# DNAJB11 – DnaJ homolog subfamily B member 11, Homo sapiens (entries 1 to 281 of 1124)

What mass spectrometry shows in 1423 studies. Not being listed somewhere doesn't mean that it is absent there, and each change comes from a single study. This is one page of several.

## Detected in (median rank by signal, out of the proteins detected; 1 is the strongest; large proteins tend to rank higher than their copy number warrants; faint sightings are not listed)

2-cell embryo: no. 210 of 6100 (1 study)
germinal vesicle oocytes: no. 220 of 6000 (1 study)
bone marrow stromal stem cells: no. 240 of 3700 (1 study)
3D bone model: no. 230 of 3300 (1 study)
blastocyst: no. 360 of 5800 (1 study)
SK-MEL-28 cells: no. 400 of 7000 (2 studies, 240 to 560)
451Lu cells: no. 300 of 4000 (1 study)
TT cells: no. 450 of 8100 (1 study)
SU.86.86 cells: no. 470 of 7900 (1 study)
mature monocyte-derived dendritic cells (Homo sapiens with human herpesvirus 1): no. 330 of 3800 (1 study)
ERα-CALUX cells: no. 380 of 4700 (1 study)
MD55A3 cells: no. 560 of 7700 (1 study)
OVCAR-3 cells: no. 570 of 7300 (3 studies, 380 to 880)
Huh7 cells (Homo sapiens with MERS coronavirus): no. 560 of 6900 (1 study)
KYSE-270 cells: no. 620 of 8300 (1 study)
OV231 cells: no. 580 of 7200 (1 study)
vertebra: no. 530 of 5700 (1 study)
RC-K8 cells: no. 630 of 7800 (1 study)
skull: no. 460 of 4200 (2 studies, 380 to 540)
HGEK-16 gingival keratinocytes (Homo sapiens with Aggregatibacter actinomycetemcomitans): no. 420 of 3300 (1 study)
microglia: no. 620 of 7200 (1 study)
SW1463 cells: no. 680 of 8600 (1 study)
COR-L24 cells: no. 680 of 8500 (1 study)
N/TERT-1 keratinocytes: no. 620 of 6900 (1 study)
bone marrow plasma cells: no. 520 of 4900 (2 studies, 430 to 610)
hTERT-BJ-5ta fibroblasts: no. 360 of 2300 (1 study)
RPMI-8226 cells: no. 530 of 4900 (3 studies, 520 to 1000)
MM.1S cells: no. 580 of 5600 (8 studies, middle half 520 to 630)
Calu-3 cells: no. 660 of 7400 (2 studies, 560 to 770)
exocrine pancreas parenchyma: no. 380 of 2500 (1 study)
aortic smooth muscle cells: no. 560 of 5300 (1 study)
1411H cells: no. 360 of 2100 (1 study)
PEO1 cells: no. 630 of 6300 (1 study)
chorionic villi: no. 270 of 1100 (2 studies, 260 to 290)
hepatic stellate cells: no. 650 of 6400 (1 study)
bile duct: no. 560 of 4600 (1 study)
HGEK-16 gingival keratinocytes: no. 460 of 3100 (1 study)
exocrine pancreas: no. 630 of 5800 (2 studies, 290 to 960)
MFM223 and MDA-MB-231 cells: no. 700 of 6900 (1 study)
lymphoma cell lines: no. 800 of 9100 (1 study)
oocytes: no. 370 of 1900 (1 study)
Ishikawa cells: no. 620 of 5400 (2 studies, 390 to 850)
Huh7 cells (Homo sapiens with SARS coronavirus): no. 680 of 6500 (1 study)
stem cell-derived islets: no. 580 of 4700 (1 study)
HGEK-16 gingival keratinocytes (Homo sapiens with Aggregatibacter aphrophilus): no. 490 of 3300 (1 study)
myoblasts: no. 500 of 3400 (1 study)
OMM2.3 cells: no. 490 of 3300 (1 study)
dermal fibroblasts: no. 630 of 5300 (10 studies, middle half 520 to 760)
hESC-derived organoids: no. 730 of 7200 (1 study)
neural stem cells: no. 800 of 8400 (2 studies, 630 to 970)
pancreatic duct-like organoids: no. 630 of 5200 (2 studies, 550 to 710)
CuFi-5 cells: no. 540 of 3700 (1 study)
differentiated neural progenitor cells: no. 690 of 5900 (1 study)
myoblasts (Homo sapiens with Zika virus): no. 510 of 3300 (1 study)
BT40 cells: no. 610 of 4600 (1 study)
iPSC-derived endothelial cells: no. 740 of 6700 (1 study)
HMy2.C1R cells: no. 790 of 7700 (1 study)
skin-derived mast cells: no. 580 of 4100 (1 study)
WM239A cells: no. 770 of 7200 (1 study)
cultured cancer cells: no. 830 of 8300 (1 study)
pelvis: no. 670 of 5400 (1 study)
NB1 cells: no. 840 of 8300 (2 studies, 670 to 1000)
retinal pigment epithelium: no. 780 of 7100 (1 study)
T47D cells: no. 600 of 4300 (8 studies, middle half 520 to 790)
choroid plexus organoids: no. 740 of 6300 (1 study)
Merkel cell carcinoma xenograft tumor (Homo sapiens with Mus musculus): no. 960 of 11000 (1 study)
vertebra bone marrow: no. 690 of 5400 (1 study)
iPSC-derived cardioids: no. 630 of 4600 (1 study)
liver sinusoidal endothelial cells: no. 780 of 6800 (1 study)
lentoid bodies: no. 890 of 8700 (1 study)
HGEK-16 gingival keratinocytes (Homo sapiens with Aggregatibacter aphrophilus with Aggregatibacter actinomycetemcomitans): no. 550 of 3300 (1 study)
LS180 cells: no. 1000 of 11000 (1 study)
monocyte-derived mature dendritic cells (Homo sapiens with Human alphaherpesvirus 1): no. 600 of 3900 (1 study)
HepG2 cells: no. 730 of 5800 (21 studies, middle half 640 to 1200)
DKFZ-BT66 cells: no. 730 of 5700 (1 study)
BeWo b30 cells: no. 610 of 4000 (1 study)
pancreatic tumor epithelium: no. 540 of 3200 (1 study)
neuroblastoma cells: no. 380 of 1600 (3 studies, 230 to 1200)
tumor-associated macrophages: no. 660 of 4700 (2 studies, 420 to 910)
cholangiocytes: no. 840 of 7500 (1 study)
TIG-3 cells: no. 800 of 6700 (1 study)
LNCaP AI cells: no. 810 of 6700 (1 study)
MEL202 R625G-DEG cells: no. 880 of 7900 (1 study)
blood outgrowth endothelial cells: no. 900 of 8300 (1 study)
Huh7 cells: no. 830 of 7000 (12 studies, middle half 630 to 980)
MOLM-13 cells: no. 690 of 4800 (4 studies, 420 to 1200)
gingival epithelial cells: no. 340 of 1100 (1 study)
pelvis bone marrow: no. 740 of 5500 (1 study)
pancreas: no. 600 of 3600 (6 studies, 410 to 1800)
SNU-C5 cells (Homo sapiens with Escherichia coli): no. 960 of 9100 (1 study)
OMM2.5 cells: no. 580 of 3400 (1 study)
prostate cancer cells: no. 930 of 8400 (2 studies, 480 to 1400)
chorionic villus: no. 260 of 680 (1 study)
TEX cells: no. 840 of 6800 (1 study)
1BR3-hTERT cells: no. 880 of 7400 (1 study)
gastric cancer cell lines: no. 880 of 7500 (1 study)
SNU-C5 cells: no. 910 of 8000 (1 study)
JJN-3 cells: no. 940 of 8400 (1 study)
liver endothelial cells: no. 940 of 8400 (1 study)
Hep3B2.1-7 cells: no. 830 of 6600 (1 study)
iPSC-derived astrocytes: no. 850 of 6800 (4 studies, 370 to 2000)
SK-N-SH cells (Homo sapiens with Severe acute respiratory syndrome coronavirus 2): no. 700 of 4600 (1 study)
HLE-B3 cells: no. 700 of 4600 (1 study)
astrocytes (Homo sapiens with Human immunodeficiency virus 1 with Severe acute respiratory syndrome coronavirus 2): no. 780 of 5600 (1 study)
QH cells: no. 620 of 3500 (1 study)
AMO-1 cells: no. 660 of 3900 (2 studies, 520 to 810)
iPSC-derived neural cells: no. 970 of 8300 (1 study)
HFF-1 cells (Homo sapiens with Human betaherpesvirus 5): no. 760 of 5100 (1 study)
U251 cells: no. 790 of 5400 (3 studies, 510 to 1000)
colon cancer cells: no. 840 of 6100 (1 study)
pluripotent stem cells: no. 820 of 5600 (1 study)
KM12C cells: no. 900 of 6800 (1 study)
KM12SM cells: no. 900 of 6700 (1 study)
K029A cells: no. 900 of 6600 (1 study)
KM12L4a cells: no. 830 of 5600 (1 study)
EBC-1 cells: no. 780 of 5000 (2 studies, 430 to 1100)
HL-60 cells: no. 750 of 4600 (6 studies, 550 to 1900)
metastatic pancreatic ductal adenocarcinoma tumor: no. 930 of 7000 (1 study)
cardiac endothelial cells: no. 1000 of 8400 (1 study)
A549-ACE2 cells (Homo sapiens with Severe acute respiratory syndrome-related coronavirus): no. 840 of 5700 (1 study)
HUVEC: no. 870 of 6000 (7 studies, 720 to 1200)
low-density neutrophils: no. 640 of 3200 (1 study)
bladder cancer cell lines: no. 780 of 4900 (1 study)
valve interstitial cells: no. 980 of 7600 (1 study)
kidney endothelial cells: no. 1000 of 8500 (1 study)
SGBS preadipocytes: no. 580 of 2600 (1 study)
granulosa cells: no. 720 of 4000 (4 studies, 590 to 1400)
mature monocyte-derived dendritic cells (Homo sapiens with human herpesvirus 2): no. 710 of 3800 (1 study)
intermediate monocytes: no. 740 of 4100 (1 study)
blood serum: no. 420 of 1300 (1 study)
BT-549 cells: no. 890 of 5900 (4 studies, 510 to 2100)
lung endothelial cells: no. 1100 of 8500 (1 study)
Ramos cells: no. 870 of 5500 (4 studies, 620 to 960)
aortic endothelial cells: no. 920 of 6100 (2 studies, 770 to 1100)
MNT-1 cells: no. 900 of 5800 (2 studies, 580 to 1200)
lung tumor: no. 820 of 4700 (5 studies, 730 to 1000)
HepAD38 cells: no. 790 of 4400 (1 study)
endothelial colony forming cells: no. 1100 of 8300 (1 study)
kidney tubular epithelial cells: no. 1100 of 9200 (1 study)
neurons: no. 900 of 5800 (1 study)
CD4+ CAR-T cells: no. 850 of 5100 (1 study)
pericytes (Homo sapiens with Severe acute respiratory syndrome coronavirus 2): no. 960 of 6500 (1 study)
Huh7 cells (Homo sapiens with Poliovirus): no. 510 of 1800 (1 study)
dermal microvascular endothelial cells: no. 980 of 6700 (2 studies, 560 to 1400)
pancreatic stellate cells: no. 780 of 4200 (1 study)
A431 cells: no. 940 of 6200 (4 studies, 610 to 1100)
amniotic fluid cells: no. 630 of 2700 (1 study)
H1944 cells: no. 620 of 2700 (1 study)
patient-derived glioblastoma cells: no. 780 of 4100 (1 study)
monocyte-derived mature dendritic cells (Homo sapiens with Human alphaherpesvirus 2): no. 760 of 3900 (1 study)
brain endothelial cells: no. 1100 of 8500 (1 study)
astrocytes (Homo sapiens with Severe acute respiratory syndrome coronavirus 2): no. 910 of 5600 (1 study)
HCC1937 cells: no. 780 of 4100 (1 study)
ARPE-19 cells: no. 990 of 6600 (2 studies, 820 to 1200)
iPSC-derived macrophages: no. 820 of 4500 (4 studies, 640 to 1400)
RD cells: no. 1100 of 7700 (2 studies, 840 to 1300)
HBLAK cells: no. 600 of 2400 (1 study)
SH-SY5Y cells: no. 1000 of 7100 (16 studies, middle half 830 to 1600)
pericytes (Homo sapiens with Human immunodeficiency virus 1 with Severe acute respiratory syndrome coronavirus 2): no. 1000 of 6500 (1 study)
CD8+ CAR-T cells: no. 990 of 6400 (1 study)
monocyte-derived macrophages: no. 770 of 3900 (10 studies, middle half 710 to 830)
ML-2 cells: no. 950 of 5800 (1 study)
HEL cells: no. 920 of 5500 (1 study)
mesenchymal stem cells: no. 860 of 4800 (4 studies, 590 to 1200)
SF188 cells: no. 660 of 2800 (1 study)
podocytes: no. 670 of 2900 (1 study)
meibomian gland carcinoma cells: no. 770 of 3800 (1 study)
HSC-6 cells: no. 720 of 3200 (1 study)
OV81.2 cells: no. 1100 of 7200 (1 study)
bronchial epithelial cells (Homo sapiens with Severe acute respiratory syndrome-related coronavirus): no. 930 of 5400 (1 study)
Huh7 cells (Homo sapiens with Severe acute respiratory syndrome coronavirus 2): no. 970 of 5900 (2 studies, 740 to 1200)
bronchial epithelial cells (Homo sapiens with Severe acute respiratory syndrome coronavirus 2): no. 920 of 5400 (1 study)
tumor: no. 1000 of 6200 (1 study)
red blood cells: no. 300 of 550 (1 study)
PLB-985 cells: no. 980 of 5900 (1 study)
enteroids: no. 1000 of 6300 (1 study)
SKM-1 cells: no. 990 of 6000 (1 study)
acute myeloid leukemia cells: no. 840 of 4300 (1 study)
NUGC-4 cells: no. 620 of 2300 (1 study)
SNU-387 cells: no. 1000 of 6300 (2 studies, 740 to 1300)
SCC61 cells: no. 740 of 3300 (1 study)
SIG-M5 cells: no. 990 of 5800 (1 study)
double-positive cells: no. 990 of 5800 (1 study)
leukemic stem/progenitor cells: no. 1200 of 7800 (1 study)
endometrium: no. 820 of 4000 (1 study)
HFF-1 cells (Homo sapiens with Monkeypox virus): no. 720 of 3000 (1 study)
KMS-34 cells: no. 900 of 4700 (1 study)
endometrial organoids: no. 430 of 1100 (1 study)
AML cells: no. 1000 of 5800 (4 studies, 540 to 1600)
IMR-90 cells: no. 1100 of 7500 (1 study)
head and neck squamous cell carcinoma tumor: no. 1300 of 9200 (1 study)
SK-MEL-147 cells: no. 1200 of 8000 (1 study)
mammary epithelial and breast cancer cell lines: no. 860 of 4300 (1 study)
NCI-H1568 cells: no. 1100 of 7200 (1 study)
jejunal enterocytes: no. 1000 of 6200 (1 study)
neural progenitor cells: no. 1100 of 6500 (4 studies, 610 to 1600)
coronary artery endothelial cells: no. 840 of 3900 (4 studies, 790 to 1400)
SW480 cells: no. 1100 of 6700 (8 studies, middle half 880 to 1400)
jejunal enteroids: no. 1100 of 6700 (1 study)
A549-ACE2 cells (Homo sapiens with Severe acute respiratory syndrome coronavirus 2): no. 1000 of 5700 (3 studies, 870 to 1400)
T2 cells: no. 920 of 4700 (1 study)
22Rv1 cells: no. 970 of 5200 (7 studies, 260 to 2600)
SCC-25 cells: no. 770 of 3300 (1 study)
Calu-3 cells (Homo sapiens with Severe acute respiratory syndrome coronavirus 2): no. 1200 of 7400 (4 studies, 750 to 1600)
Hs 578T cells: no. 1000 of 5600 (2 studies, 900 to 1100)
NALM-6 cells: no. 1200 of 8100 (1 study)
MRC-5 cells: no. 800 of 3500 (3 studies, 590 to 1500)
dermal lymphatic endothelial cells: no. 920 of 4600 (1 study)
SW620 cells: no. 1100 of 6500 (5 studies, 910 to 1100)
iPSC-derived skeletal muscle cells: no. 460 of 1200 (1 study)
placenta: no. 540 of 1600 (3 studies, 340 to 1400)
skull bone marrow: no. 900 of 4300 (1 study)
H1975 cells: no. 750 of 3000 (1 study)
HPNE cells: no. 960 of 4900 (1 study)
iPSC-derived midbrain dopaminergic neurons: no. 1100 of 6800 (2 studies, 1100 to 1200)
monocyte-derived mature dendritic cells: no. 850 of 3900 (1 study)
iPSC-derived microglia: no. 950 of 4800 (4 studies, 710 to 1400)
pancreatic islets: no. 940 of 4700 (3 studies, 860 to 1500)
ME-1 cells: no. 1000 of 5800 (1 study)
peripheral blood mononuclear cells: no. 1100 of 5900 (5 studies, 610 to 1400)
HSMM-C3 cells: no. 880 of 4100 (1 study)
HT-1080 cells: no. 970 of 5000 (5 studies, 700 to 1800)
bone marrow mesenchymal stromal cells: no. 960 of 4800 (2 studies, 890 to 1000)
pancreatic cancer cells: no. 1100 of 6300 (3 studies, 520 to 1700)
peripheral blood AML blasts: no. 1000 of 5500 (1 study)
iPSC-derived neuronal cells: no. 1200 of 7600 (1 study)
trophectoderm-like cells: no. 1300 of 8600 (1 study)
cancer cell lines: no. 1200 of 6900 (2 studies, 1100 to 1200)
THP-1 cells: no. 920 of 4400 (20 studies, middle half 670 to 1100)
limbal epithelial stem cells: no. 890 of 4100 (1 study)
pleura: no. 1000 of 5500 (1 study)
OE33 cells: no. 940 of 4600 (2 studies, 640 to 1200)
Panc-1 cells: no. 1000 of 5600 (8 studies, middle half 790 to 1200)
143B cells: no. 940 of 4500 (1 study)
MCF7 and T47D cells: no. 1200 of 7400 (1 study)
A549-ACE2 cells: no. 1100 of 5700 (3 studies, 820 to 1500)
iPSC-derived midbrain progenitor cells: no. 1100 of 6700 (1 study)
T-REx-293 cells: no. 1200 of 7100 (2 studies, 970 to 1400)
iPSC-derived retinal pigment epithelium: no. 1200 of 7600 (1 study)
pancreatic neuroendocrine neoplasm: no. 1200 of 7000 (1 study)
cytotrophoblast progenitor cells: no. 760 of 2900 (1 study)
Huh7 cells (Homo sapiens with Dengue virus): no. 600 of 1800 (1 study)
pancreatic β-like cell spheroids: no. 690 of 2400 (1 study)
iPSC-derived neurons: no. 1200 of 6800 (6 studies, 660 to 1800)
HFFF2 cells (Homo sapiens with Human betaherpesvirus 5): no. 1200 of 6800 (1 study)
colorectal cancer organoids: no. 1100 of 6200 (3 studies, 980 to 1800)
Kasumi-1 cells: no. 950 of 4500 (3 studies, 660 to 1300)
SK-BR-3 cells: no. 1100 of 5600 (3 studies, 870 to 2400)
HCT116 cells: no. 1000 of 5100 (34 studies, middle half 800 to 1100)
ACH-3P cells: no. 730 of 2600 (1 study)
RT-112 cells: no. 720 of 2600 (2 studies, 450 to 1000)
pluripotent stem cell-derived neurons: no. 910 of 4100 (1 study)
iPSC-derived cardiac cells: no. 1200 of 6800 (1 study)
BPH1 cells: no. 570 of 1600 (1 study)
HUVEC-CS cells: no. 1100 of 5900 (1 study)
DKFZ-BT40 cells: no. 1100 of 5600 (1 study)
monocyte-derived dendritic cells: no. 660 of 2100 (1 study)
PL-21 cells: no. 1100 of 5700 (1 study)
pancreatic tumor: no. 1000 of 5100 (4 studies, 640 to 1800)
HFF-1 cells: no. 990 of 4700 (4 studies, 740 to 1500)
lung adenocarcinoma cells: no. 1200 of 7100 (2 studies, 1100 to 1400)
bone marrow mesenchymal progenitor cells: no. 850 of 3500 (1 study)
BJ-5ta cells: no. 1200 of 6400 (1 study)
HCA2 fibroblasts: no. 640 of 2000 (1 study)
NB4 cells: no. 1000 of 4900 (2 studies, 990 to 1000)
T-ALL cells: no. 1000 of 4800 (2 studies, 520 to 1500)
WM-266-4 cells: no. 720 of 2500 (1 study)
KGN cells: no. 930 of 4100 (3 studies, 660 to 1100)
HK-2 cells (Homo sapiens with Severe acute respiratory syndrome coronavirus 2): no. 960 of 4300 (1 study)
HFFF-TERT fibroblasts (Homo sapiens with Human betaherpesvirus 5): no. 1200 of 7000 (2 studies, 940 to 1500)
trophectoderm stem cells: no. 800 of 3000 (1 study)
NCI-H929 cells: no. 1400 of 8500 (1 study)
THP-1 macrophages: no. 930 of 4000 (10 studies, middle half 790 to 1100)
fibroblasts (Homo sapiens with human cytomegalovirus): no. 1200 of 6600 (1 study)
lung microvascular endothelial cells: no. 1000 of 4600 (1 study)
liver spheroids: no. 900 of 3700 (2 studies, 870 to 930)
lymphoblastoid cells: no. 890 of 3600 (2 studies, 830 to 950)
AC16 cells (Homo sapiens with Severe acute respiratory syndrome coronavirus 2): no. 980 of 4400 (1 study)
coronary artery smooth muscle cells: no. 890 of 3600 (2 studies, 890 to 900)
CD8+ T cell clones: no. 790 of 2800 (1 study)
glioblastoma cells: no. 1100 of 5000 (6 studies, 740 to 1700)